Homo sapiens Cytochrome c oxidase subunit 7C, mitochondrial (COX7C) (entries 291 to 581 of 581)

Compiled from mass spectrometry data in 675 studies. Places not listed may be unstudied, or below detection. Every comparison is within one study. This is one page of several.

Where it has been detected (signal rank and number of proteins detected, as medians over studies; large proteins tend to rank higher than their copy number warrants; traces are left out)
  cancer cell lines [rank 2700 of 6900 (2 studies, 2200 to 3300)]
  HPAC cells [rank 2600 of 6100 (1 study)]
  pancreatic neuroendocrine neoplasm [rank 2800 of 7000 (1 study)]
  HEK293T cells [rank 2600 of 6300 (23 studies, middle half 1900 to 3200)]
  hepatocyte spheroids [rank 2000 of 3700 (1 study)]
  thymus [rank 1800 of 3100 (1 study)]
  RKO cells [rank 2700 of 6500 (4 studies, 1200 to 4600)]
  LX-2 cells [rank 2900 of 7300 (2 studies, 1700 to 4000)]
  proximal tubular epithelial cells [rank 2700 of 6400 (1 study)]
  HT-1080 cells [rank 3000 of 8200 (3 studies, 2600 to 3900)]
  HMC3 cells [rank 3000 of 8100 (2 studies, 2700 to 3400)]
  Caco-2 cells (Homo sapiens with Severe acute respiratory syndrome coronavirus 2) [rank 2300 of 4700 (2 studies, 1800 to 2800)]
  WM-266-4 cells [rank 1700 of 2500 (1 study)]
  N/TERT keratinocytes [rank 2300 of 4700 (1 study)]
  renal proximal tubular epithelial cells [rank 2900 of 7500 (1 study)]
  peripheral blood leukocytes [rank 2200 of 4100 (1 study)]
  podocytes [rank 1700 of 2400 (1 study)]
  cultured breast cell line [rank 2800 of 6900 (1 study)]
  UM-UC-3 cells [rank 2500 of 5200 (1 study)]
  LNCaP AI cells [rank 2800 of 6700 (1 study)]
  Calu-3 cells (Homo sapiens with Severe acute respiratory syndrome coronavirus 2) [rank 3000 of 7500 (2 studies, 2600 to 3400)]
  MDA-MB-468 cells [rank 2300 of 4400 (2 studies, 1300 to 3300)]
  skin fibroblasts [rank 2200 of 4100 (4 studies, 1700 to 3400)]
  SK-N-SH cells (Homo sapiens with Japanese encephalitis virus) [rank 2000 of 3200 (1 study)]
  SK-N-SH cells (Homo sapiens with West Nile virus) [rank 2000 of 3200 (1 study)]
  renal proximal tubular epithelial cells (Homo sapiens with BK polyomavirus) [rank 3000 of 7500 (1 study)]
  CD3+ T cells [rank 2000 of 3100 (1 study)]
  QBI-293 cells [rank 3000 of 7000 (1 study)]
  brainstem organoids [rank 2000 of 3000 (1 study)]
  SK-MEL-147 cells [rank 3200 of 8000 (1 study)]
  LS180 cells [rank 3700 of 11000 (1 study)]
  MOLT-4 cells [rank 2700 of 5600 (2 studies, 2300 to 3100)]
  conventional CD4+ T cells [rank 2000 of 3000 (1 study)]
  H441 cells [rank 3200 of 7600 (3 studies, 970 to 3300)]
  HK-2 cells (Homo sapiens with Severe acute respiratory syndrome coronavirus 2) [rank 2400 of 4300 (1 study)]
  MCF10A cells [rank 3100 of 7200 (5 studies, 250 to 3700)]
  iPS cells [rank 2100 of 3400 (3 studies, 1900 to 2700)]
  iPSC-derived neuronal cells [rank 3200 of 7600 (1 study)]
  bone marrow mesenchymal progenitor cells [rank 2200 of 3500 (1 study)]
  Tig120 fibroblasts [rank 2200 of 3500 (1 study)]
  SW1990 cells [rank 3100 of 7000 (1 study)]
  GAMG cells [rank 3100 of 7000 (2 studies, 3100 to 3200)]
  colorectal adenoma [rank 2700 of 5200 (2 studies)]
  valve interstitial cells [rank 3300 of 7600 (1 study)]
  MDA-MB-231 cells [rank 2900 of 5800 (14 studies, middle half 1900 to 3900)]
  breast [rank 3100 of 6600 (2 studies, 2200 to 3900)]
  fibroblasts (Homo sapiens with Human betaherpesvirus 5) [rank 3100 of 6900 (1 study)]
  stem cell-derived cerebral organoids [rank 2800 of 5600 (1 study)]
  HUVEC-CS cells [rank 2900 of 5900 (1 study)]
  GP2d cells [rank 3100 of 6700 (1 study)]
  HFFF2 cells (Homo sapiens with Human betaherpesvirus 5) [rank 3200 of 6800 (1 study)]
  DAOY cells [rank 3200 of 7000 (1 study)]
  nasal epithelium ALI culture (Homo sapiens with Severe acute respiratory syndrome coronavirus 2) [rank 2500 of 4300 (1 study)]
  iPSC-derived astrocytes (Homo sapiens with JC polyomavirus) [rank 3400 of 7600 (1 study)]
  pericytes (Homo sapiens with Human immunodeficiency virus 1 with Severe acute respiratory syndrome coronavirus 2) [rank 3200 of 6500 (1 study)]
  premotor cortex [rank 2400 of 3700 (1 study)]
  luminal progenitor cells [rank 3000 of 5800 (1 study)]
  A375 cells [rank 3300 of 6800 (5 studies, 1700 to 4500)]
  LS1034 cells [rank 3500 of 7900 (1 study)]
  peripheral blood AML blasts [rank 3000 of 5500 (1 study)]
  Mono-Mac-6 cells [rank 3100 of 6000 (1 study)]
  cholangiocytes [rank 3500 of 7500 (1 study)]
  A549 cells (Homo sapiens with Simian adenovirus Y25 with Severe acute respiratory syndrome coronavirus 2) [rank 3200 of 6400 (1 study)]
  NLF cells [rank 2400 of 3600 (1 study)]
  intermediate monocytes [rank 2600 of 4100 (1 study)]
  1321N1 cells [rank 4200 of 11000 (1 study)]
  SK-BR-3 cells [rank 3100 of 5700 (2 studies, 2400 to 3800)]
  A673 cells [rank 3300 of 6300 (1 study)]
  KMS-34 cells [rank 2800 of 4700 (1 study)]
  N/TERT-1 keratinocytes [rank 3400 of 6900 (1 study)]
  pericytes (Homo sapiens with Severe acute respiratory syndrome coronavirus 2) [rank 3300 of 6500 (1 study)]
  ARPE-19 cells [rank 3400 of 6600 (2 studies, 1900 to 4900)]
  cancer-associated fibroblasts [rank 3500 of 6700 (2 studies, 3400 to 3600)]
  nasal epithelium ALI culture [rank 2800 of 4300 (1 study)]
  HFF-1 cells (Homo sapiens with Human betaherpesvirus 5) [rank 3100 of 5100 (1 study)]
  UT-7 cells [rank 3300 of 5900 (1 study)]
  HAP1 cells [rank 3600 of 7100 (5 studies, 2400 to 4000)]
  AML blasts [rank 3100 of 5000 (1 study)]
  cerebral organoids [rank 3800 of 7500 (3 studies, 1700 to 4700)]
  medulloblastoma [rank 3800 of 7700 (2 studies, 2400 to 5300)]
  BJ-5ta cells [rank 3500 of 6400 (1 study)]
  iPSC-derived retinal pigment epithelium [rank 3800 of 7600 (1 study)]
  U251 cells [rank 3200 of 5400 (1 study)]
  HFFF-TERT fibroblasts (Homo sapiens with Human betaherpesvirus 5) [rank 3900 of 7800 (1 study)]
  trophectoderm-like cells [rank 4100 of 8600 (1 study)]
  T-REx-293 cells [rank 4200 of 8900 (1 study)]
  craniopharyngioma [rank 3300 of 5300 (1 study)]
  fibroblasts [rank 3700 of 6800 (1 study)]
  retinal pigment epithelium [rank 3900 of 7100 (1 study)]
  BT40 cells [rank 3100 of 4600 (1 study)]
  iPSC-derived neural cells [rank 4200 of 8300 (1 study)]
  HFFF2 cells [rank 3800 of 6700 (1 study)]
  pericytes [rank 3700 of 6500 (1 study)]
  T cells [rank 3300 of 5100 (1 study)]
  iPSC-derived astrocytes [rank 3800 of 6800 (3 studies, 770 to 4300)]
  A375R cells [rank 3500 of 5600 (1 study)]
  MRC-5 cells [rank 3600 of 5900 (1 study)]
  skin tumor [rank 3800 of 6500 (1 study)]
  foreskin fibroblasts [rank 3400 of 5100 (2 studies, 1800 to 4900)]
  SUM159PT cells [rank 3500 of 5600 (3 studies, 910 to 3600)]
  bronchial epithelial cells [rank 3500 of 5500 (1 study)]
  osteoblasts [rank 4000 of 7100 (1 study)]
  induced hepatocytes [rank 3700 of 5900 (1 study)]
  bone marrow mesenchymal stem cells [rank 4100 of 7100 (1 study)]
  BT-549 cells [rank 4100 of 7000 (3 studies, 1100 to 4100)]
  A-498 cells [rank 4200 of 7400 (1 study)]
  MRC-5 cells (Homo sapiens with Simian adenovirus Y25 with Severe acute respiratory syndrome coronavirus 2) [rank 3800 of 5900 (1 study)]
  bronchial epithelial cells (Homo sapiens with Severe acute respiratory syndrome-related coronavirus) [rank 3700 of 5400 (1 study)]
  A549-hACE2 cells [rank 4100 of 6700 (1 study)]
  BT-474 cells [rank 4400 of 7700 (2 studies, 3800 to 5100)]
  NALM-6 cells [rank 4600 of 8100 (1 study)]
  umbilical vein endothelial cells [rank 4100 of 6500 (1 study)]
  TIG-3 cells [rank 4200 of 6700 (1 study)]
  IMR-90 cells [rank 4400 of 7500 (1 study)]
  urothelial cells [rank 4500 of 7500 (1 study)]
  organotypic epidermis [rank 4300 of 6700 (1 study)]
  breast tumor [rank 4300 of 6700 (1 study)]
  urothelial cells (Homo sapiens with BK polyomavirus) [rank 4600 of 7500 (1 study)]
  PSN1 cells [rank 5000 of 8900 (1 study)]
  kidney tubular epithelial cells [rank 5100 of 9200 (1 study)]
  mesenchymal stem cells [rank 4400 of 6900 (2 studies, 4400 to 4500)]
  melanoma [rank 4700 of 7300 (1 study)]
  LM2 cells [rank 4700 of 7400 (1 study)]
  giant cell tumor of bone cells [rank 4600 of 7000 (1 study)]
  embryoid bodies [rank 4700 of 7200 (1 study)]
  TEX cells [rank 4600 of 6800 (1 study)]
  A549-hACE2 cells (Homo sapiens with Severe acute respiratory syndrome coronavirus 2) [rank 4600 of 6700 (1 study)]
  Huh7 cells (Homo sapiens with Severe acute respiratory syndrome coronavirus 2) [rank 4900 of 7600 (1 study)]
  SW620 cells [rank 4600 of 6500 (3 studies, 1200 to 5000)]
  osteosarcoma cells [rank 4900 of 7100 (1 study)]
  medulloblastoma tumor [rank 5400 of 8300 (1 study)]
  hippocampal graft (Homo sapiens with Mus musculus) [rank 5200 of 7600 (1 study)]
  293T cells [rank 5200 of 7600 (1 study)]
  293T cells (Homo sapiens with Severe acute respiratory syndrome coronavirus 2) [rank 5200 of 7600 (1 study)]
  KBM-7 cells [rank 5200 of 7500 (1 study)]
  D283 Med cells [rank 5900 of 9600 (1 study)]

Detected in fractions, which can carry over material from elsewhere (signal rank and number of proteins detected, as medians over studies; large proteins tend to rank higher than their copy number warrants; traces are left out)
  HEK293T cells, mitochondria [rank 130 of 2800 (1 study)]
  Jurkat cells, SMA-resistant membranes [rank 99 of 1500 (1 study)]
  K562 cells, mitochondria insoluble fraction [rank 140 of 2700 (1 study)]
  P493-6 cells, membranes [rank 140 of 2700 (1 study)]
  induced pluripotent stem cells, mitochondria-enriched membranes [rank 150 of 3300 (1 study)]
  K562 cells, SMA-resistant membranes [rank 71 of 710 (1 study)]
  NALM-6 cells, SMA-resistant membranes [rank 65 of 580 (1 study)]
  prefrontal cortex, extracellular vesicles [rank 82 of 820 (1 study)]
  HCT116 cells, mitochondria [rank 160 of 2700 (1 study)]
  CD138+ myeloma plasma cells, cell surface [rank 60 of 330 (1 study)]
  caudate nucleus, extracellular vesicles [rank 100 of 840 (1 study)]
  HL-60 cells, SMA-resistant membranes [rank 140 of 1400 (1 study)]
  HEK293 cells, mitochondria [rank 210 of 2800 (5 studies, 140 to 780)]
  hippocampus, extracellular vesicles [rank 160 of 870 (1 study)]
  K562 cells, mitochondria [rank 360 of 3100 (1 study)]
  skeletal muscle, mitochondria-enriched fraction [rank 230 of 1100 (1 study)]
  neuroblastoma xenograft, plasma membrane [rank 460 of 4300 (1 study)]
  angular gyrus, sarkosyl-insoluble fraction [rank 770 of 7500 (1 study)]
  RPMI 8226 cells, cell surface [rank 440 of 2400 (1 study)]
  retina, RIPA buffer extract [rank 650 of 4600 (1 study)]
  U2OS cells, mitochondria-enriched membranes [rank 600 of 3900 (1 study)]
  Kelly cells, plasma membrane [rank 560 of 3400 (1 study)]
  K562 cells, mitochondria soluble fraction [rank 460 of 2200 (1 study)]
  A549 cells, nucleus [rank 390 of 1500 (1 study)]
  kidney tubulointerstitium, cellular fraction [rank 500 of 2000 (1 study)]
  BV-173 cells, cell surface [rank 600 of 2500 (1 study)]
  liver, RIPA-soluble fraction [rank 570 of 2200 (1 study)]
  DOK cells, migrasomes [rank 580 of 2300 (1 study)]
  U2OS cells, mitochondrial membranes [rank 750 of 3600 (1 study)]
  NCCIT cells, membranes [rank 780 of 3400 (1 study)]
  SH-SY5Y cells, plasma membrane [rank 1000 of 4600 (1 study)]
  U2OS cells, chromatin [rank 970 of 3600 (2 studies, 730 to 1200)]
  16HBE14o- cells, microvesicles [rank 1000 of 3800 (1 study)]
  SK-N-AS cells, plasma membrane [rank 1100 of 4400 (1 study)]
  hippocampus, RIPA buffer extract [rank 1100 of 4200 (1 study)]
  HBEC34-KT cells, culture medium [rank 1200 of 5000 (1 study)]
  NLF cells, plasma membrane [rank 1300 of 4300 (1 study)]
  brain white matter, myelin [rank 1300 of 4600 (1 study)]
  LAPC-4 cells, extracellular vesicles [rank 1600 of 5600 (1 study)]
  spinal cord, synaptoneurosomes [rank 1600 of 5500 (1 study)]
  metastatic melanoma tissue, extracellular vesicles [rank 1700 of 6000 (1 study)]

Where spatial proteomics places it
  mitochondrion [U2OS cells, NCI-H1568 cells, NCI-H1975 cells, NCI-H2009 cells, Flp-In 293 cells, MRC-5 cells, fibroblasts, HFFF2 cells, HEK293 cells, SGBS adipocytes, THP-1 cells, iNeurons, iPSC-CMs, A549 cells]

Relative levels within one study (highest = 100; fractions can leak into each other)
  HCC1419 cells 100, T47D cells 81, MCF7 cells 81, CAL-51 cells 62, down to HCC38 cells 37
  hepatocytes 100, Kupffer cells 85, liver sinusoidal endothelial cells 15, hepatic stellate cells 12
  BV-173 cells cell surface 100, SEM cells cell surface 34
  MV4-11 cells 100, HL-60 cells 99, MOLM-13 cells 97, SD-1 cells 90, down to UT-7 cells 16
  COG-LL-402h cells 100, Kasumi-10 cells 98, MHH-CALL-4 cells 84, CCRF-HSB-2 cells 83, down to LC4-1 cells 34
  adipocytes 100, white adipose tissue 64, stromal vascular fraction 43
  HuH-1 cells 100, PLC/PRF/5 cells 100, PH5CH hepatocytes 83, HepG2 cells 82, down to Hep3B cells 41
  MCF7 cells 100, NCI-H2030 cells 71, BLM cells 62, NCI-H1975 cells 57, down to SK-MEL-147 cells 40
  Panc 10.05 cells 100, AsPC-1 cells 48, HPAC cells 40, MIA PaCa-2 cells 39, down to SW1990 cells 28
  HuH-1 cells 100, PLC/PRF/5 cells 99, PH5CH cells 82, HepG2 cells 81, down to PH5CM-LTb1 cells 37
  astrocytes 100, GIN8 cells 81, GIN28 cells 78, GIN31 cells 35
  GIN28 cells membranes 100, GIN31 cells membranes 51, GIN8 cells membranes 48
  MCF10A cells 100, BT-549 cells 81, MDA-MB-231 cells 38
  fractions of MDA-MB-231 cells: motile vesicles 100, large extracellular vesicles 64, blebbisomes 62, small extracellular vesicles 1

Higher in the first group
  6 Gy irradiation (48 h) vs untreated, in PBRM1 knockout cells [human 1BR3-hTERT immortalized fibroblasts]: 1.5× (n=2)
  gemcitabine (20 nM, 24 h) vs untreated [human A375 melanoma cells]: 2.2× (n=3)
  RTCB knockout vs non-targeting control, both pre-treated with interferon alpha [human A549 lung adenocarcinoma cells pre-treated with interferon alpha]: 4.6× (n=4)
  3D culture vs 2D adherent culture, control shGFP cells [human A673 Ewing sarcoma cells]: 1.3× (n=3)
  osteogenic induction for 14 days vs growth medium (day 0), mock control cells [human ASC/TERT1 adipose-derived mesenchymal stem cells carrying an empty vector]: 1.8× (n=3)
  osteogenic induction for 14 days vs growth medium (day 0), control shRNA cells [human ASC/TERT1 adipose-derived mesenchymal stem cells carrying a control shRNA vector]: 2.5× (n=3)
  adipogenic differentiation (14 days) vs undifferentiated [human bone marrow-derived mesenchymal stromal cells expanded in culture]: 2.4× (n=5)
  triple-negative breast tumor vs matched adjacent non-tumor tissue [surgically resected breast tissue from patients with triple-negative breast cancer]: 1.6× (n=9)
  alpha variant SARS-CoV-2 (3 days) vs not infected [human Calu-3 lung adenocarcinoma cells]: 2× (n=3)
  FBL knockdown vs scrambled control, 96 h [cultured human cells]: 2× (n=3)
  embryoid bodies vs iPSCs [embryoid bodies differentiated from human hi12 iPSCs vs human hi12 induced pluripotent stem cells]: 1.3× (n=3)
  embryoid body differentiation vs undifferentiated stem cells [embryoid bodies differentiated from human H9 embryonic stem cells vs human H9 embryonic stem cells]: 1.4× (n=3)
  doxycycline-induced EWSR1-FLI1 knockdown vs untreated [human EW-7 Ewing sarcoma cells with doxycycline-inducible EWSR1-FLI1 shRNA]: 1.7× (n=3)
  YRDC knockdown vs control knockdown, both in high threonine medium [human GSC456 glioblastoma stem cells]: 2× (n=4)
  CB039 (24 h) vs DMSO [human HCT-116 colon cancer cells]: 1.6× (n=4)
  alternative oxidase expression vs none, in COX6B1 knockout cells [human HEK293 cells]: 3.2× (n=3, technical repeats)
  AOX expression in COX6B1 knockout vs COX6B1 knockout [human HEK293 cells]: 4× (n=3)
  CerS6-Flag transfection vs empty vector [human HEK293T cells]: 1.5× (n=4)
  MARCHF6 knockout vs non-targeting control [human HEK293T cells]: 2× (n=3)
  PNPLA3-I148M vs wild-type PNPLA3 [human Hep3B hepatoma cells with endogenous PNPLA3 (HiBiT-tagged)]: 1.4× (n=8)
  PNPLA3-I148M vs wild-type PNPLA3, both treated with oleic acid for 16 h [human Hep3B hepatoma cells with endogenous PNPLA3 (HiBiT-tagged)]: 1.4× (n=8)
  10 µM tebufenpyrad vs DMSO, 24 h [differentiated human HepaRG liver cells]: 1.6× (n=3)
  replicative senescent vs proliferative [NP-40-insoluble fraction of human IMR90 lung fibroblasts]: 2.4× (n=4)
  day 4 vs day 0 of neuronal differentiation [H9 human embryonic stem cells differentiating into induced neurons by NGN2 induction]: 1.7× (n=2)
  day 6 vs day 0 of neuronal differentiation [H9 human embryonic stem cells differentiating into induced neurons by NGN2 induction]: 2.2× (n=2)
  day 10 vs day 0 of neuronal differentiation [H9 human embryonic stem cells differentiating into induced neurons by NGN2 induction]: 1.3× (n=2)
  day 12 vs day 0 of neuronal differentiation [H9 human embryonic stem cells differentiating into induced neurons by NGN2 induction]: 2× (n=2)
  day 13 of differentiation vs day 0 iPSCs [human Ff-I01 iPSCs differentiated into hepatocyte-like cells in 2D culture]: 1.4× (n=3)
  day 17 of differentiation vs day 0 iPSCs [human Ff-I01 iPSCs differentiated into hepatocyte-like cells in 2D culture]: 2.9× (n=2)
  day 21 of differentiation vs day 0 iPSCs [human Ff-I01 iPSCs differentiated into hepatocyte-like cells in 2D culture]: 2× (n=3)
  basal-out suspension culture vs Matrigel culture, both in differentiation medium for 6 days [human jejunal enteroids derived from adult stem cells]: 3.4× (n=4)
  apical-out suspension culture vs Matrigel culture, both in differentiation medium for 6 days [human jejunal enteroids derived from adult stem cells]: 4.1× (n=4)
  differentiation day 1 (24 h) vs proliferating myoblasts (day -1) [immortalized human KM155C25 skeletal muscle satellite cells]: 1.3× (n=3)
  differentiation day 2 (48 h) vs proliferating myoblasts (day -1) [immortalized human KM155C25 skeletal muscle satellite cells]: 1.4× (n=3)
  day 15 of differentiation vs day 0, wild type [human LUHMES cells differentiated towards neurons in culture]: 2.1× (n=3)
  STARD7 shRNA knockdown vs control shRNA [human MCF7 breast cancer cells]: 1.6× (n=3)
  palbociclib (7 days) vs DMSO, in serum-containing medium [human MDA-MB-231 breast cancer cells]: 1.5× (n=2)
  palbociclib (7 days) vs DMSO, serum-free medium for the last 24 h [human MDA-MB-231 breast cancer cells]: 1.6× (n=3)
  wild-type COX4I1 cDNA vs empty vector [mitochondria isolated from COX4I1-knockout human MOLM-13 leukemia cells]: 3× (n=3)
  100 nM crenolanib vs DMSO control [human MOLM-14 acute myeloid leukemia cells]: 1.4× (n=3)
  RMC-7977 (168 h) vs DMSO [human PANC-1 pancreatic cancer cells]: 1.6× (n=3)
  rosiglitazone vs DMSO (8 days) [in vitro differentiated human SGBS adipocytes]: 1.5× (n=3)
  10 µM TCBPS vs DMSO (8 days) [in vitro differentiated human SGBS adipocytes]: 2× (n=4)
  retinoic acid in 10% FBS for 6 days vs undifferentiated [human SH-SY5Y neuroblastoma cells]: 1.9× (n=3)
  long-term endurance training vs untrained, in men [vastus lateralis skeletal muscle of adult men]: 1.4× (n=9)
  long-term endurance training vs untrained, in women [vastus lateralis skeletal muscle of adult women]: 1.6× (n=8)
  2 days after wounding vs 1 day after wounding [full-thickness skin biopsies from leg wounds of healthy older adults]: 2× (n=14)
  7 days after wounding vs 1 day after wounding [full-thickness skin biopsies from leg wounds of healthy older adults]: 1.6× (n=14)
  Semliki Forest virus infection vs mock [human THP-1 cells]: 7.4× (n=4)
  PMA-differentiated M0 macrophages vs undifferentiated THP-1 monocytes [PMA-differentiated human THP-1 macrophages vs human THP-1 cells]: 2.7× (n=3)

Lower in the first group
  riboflavin-deficient vs 1 µM riboflavin medium, 96 h [human A375 melanoma cells]: 1.6× (n=5)
  riboflavin-deficient vs 1 µM riboflavin medium, 144 h [human A375 melanoma cells]: 1.9× (n=5)
  DZNep vs vehicle, SARS-CoV-2 infected [human A549-ACE2 cells]: 1.8× (n=4)
  TGS1 knockdown vs control shRNA [human acute myeloid leukaemia cells]: 2.6× (n=3)
  LPS (24 h) vs untreated [differentiated polarized monolayers of human ARPE-19 cells]: 1.5× (n=3)
  EBV infection (2 days) vs uninfected [primary B cells isolated from human peripheral blood and cultured]: 1.3× (n=3)
  EBV infection (4 days) vs uninfected [primary B cells isolated from human peripheral blood and cultured]: 1.3× (n=3)
  SARS-CoV-2 infection vs mock, both vehicle-treated [primary normal human bronchial epithelial cells (NHBE) grown in culture]: quantified only in mock vehicle (n=6)
  IMT1 (96 h) vs untreated [cultured human cancer cells]: 2.8× (n=5)
  colon tumour vs non-tumour mucosa [extracellular vesicles isolated from the interstitium of human colon tissue]: 2.4× (n=10)
  colorectal cancer tumor vs adjacent normal tissue [colon tissue from colorectal cancer patients]: 1.5× (n=45)
  invasive carcinoma vs FOXJ1-negative epithelium [laser-microdissected epithelial cells from human fallopian tube lesions and high-grade serous carcinoma]: 2× (n=6)
  Alzheimer's disease (Braak 4-6) vs non-demented controls (Braak 0-3) [frontal cortex tissue homogenates from human donors]: 1.7× (n=30)
  USP18 knockout vs wild type, both treated with IFN [human HAP1 cells]: 1.6× (n=3)
  GTPBP8 knockout vs wild type [mitochondria isolated from human HEK293 cells]: 16× (n=3)
  MFN2 knockout vs wild type [human HEK293 cells]: 1.5× (n=5)
  COX6B1 knockout vs wild type [human HEK293 cells]: 9.7× (n=3)
  ATP5F1B knockout vs wild type [human HEK293 cells]: 7.6× (n=3)
  SDHA knockout vs control [human HEK293 cells]: 3.7× (n=3)
  PRMT6 knockout vs none, both in JMJD5 knockout cells [human HepG2 cells]: 1.9× (n=3)
  serum starvation (0.01% FBS, 1 day) vs complete medium [proliferative early-passage human IMR90 lung fibroblasts]: 1.5× (n=3)
  induced hepatocytes vs iPSCs, both control [induced hepatocytes differentiated from human iPSCs in culture vs human induced pluripotent stem cells]: 1.6× (n=5)
  RNF19B activation vs non-targeting control, both after CTL019 CAR-T cells [human JeKo-1 mantle cell lymphoma cells with CRISPR activation]: 2.6× (n=3)
  TGF-β1 vs untreated [human LX-2 hepatic stellate cell line lysates]: 1.6× (n=6)
  TGF-β1 (10 days) vs untreated [human MCF10A cells]: 1.4× (n=2)
  cisplatin-resistant vs cisplatin-sensitive [human MDA-MB-231 triple-negative breast cancer cells]: 1.5× (n=3)
  MDA-MB-231 triple-negative breast cancer cells vs non-tumorigenic MCF-10A cells [human MDA-MB-231 breast cancer cells vs human MCF-10A breast epithelial cells]: 2.6× (n=9)
  COX4I1 sgRNA vs control sgRNA [mitochondria isolated from human MOLM-13 Cas9-expressing leukemia cells]: 2.8× (n=3)
  sotorasib plus JWJ-01-306 vs sotorasib alone (5 days) [human pancreatic ductal adenocarcinoma cells]: 1.6× (n=3)
  PC3 prostate cancer cells vs benign RWPE-1 cells, both in MEM [human PC3 prostate cancer cells vs human RWPE-1 benign prostate epithelial cells]: 1.8× (n=3)
  day 18 vs day 0 of neuronal induction, 3D culture [human ReNcell neural stem cells differentiated into neurons]: 1.5× (n=2)
  12 h after enzymatic dissociation vs undissociated monolayer [human induced pluripotent stem cell-derived retinal pigment epithelium monolayers]: 1.3× (n=3)
  FT671 vs DMSO, undifferentiated [human SH-SY5Y neuroblastoma cells]: 1.8× (n=3)
  differentiation for 10 days vs undifferentiated, wild type [human SH-SY5Y neuroblastoma cells]: 2.5× (n=3)
  SORD neuropathy vs healthy controls [gastrocnemius muscle biopsies from humans]: 16× (n=3)

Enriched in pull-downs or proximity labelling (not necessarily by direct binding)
  NDUFA9 pull-down vs mitochondrial-targeted control, empty vector, DMSO [streptavidin pull-downs of mitochondrial fractions from human cultured cells expressing TurboID (BF) fusions]: 6.5× (n=3)
  FLAG-Tau P301L pull-down vs no-tag control [anti-FLAG pull-downs from human iPSC-derived neurons]: 3× (n=5)

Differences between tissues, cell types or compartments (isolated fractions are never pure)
  embryonal carcinoma cells vs foreskin fibroblasts [Homo sapiens]: quantified only in Fibroblasts (n=3)
  primary adipocytes vs stromal vascular fraction [Homo sapiens]: 2.1× higher (n=7)
  membrane/organelle fraction vs cytosol, resting cells [Homo sapiens CD4+ T cells]: 4× higher (n=3)
  embryonic stem cells vs foreskin fibroblasts [Homo sapiens]: quantified only in Fibroblasts (n=3)
  hepatic stellate cells vs hepatocytes [Homo sapiens]: 7.6× lower (n=3)
  liver sinusoidal endothelial cells vs hepatocytes [Homo sapiens]: 6.7× lower (n=3)
  MCF-7 vs HEK293 cells [Homo sapiens]: 1.7× higher (n=3)
  MoVes vs small EVs [extracellular vesicles from human MDA-MB-231 breast cancer cells]: 250× higher (n=3)
  nucleus vs whole cell input [human neural stem cells]: 1.8× lower (n=4)
  PC3 vs 22RV1 cells, both vehicle controls in full medium [Homo sapiens]: 3.7× lower (n=2)
  regulatory T cells vs conventional CD4+ T cells [Homo sapiens]: 1.7× higher (n=3)
  whole adipose tissue vs stromal vascular fraction [Homo sapiens]: 1.5× higher (n=7)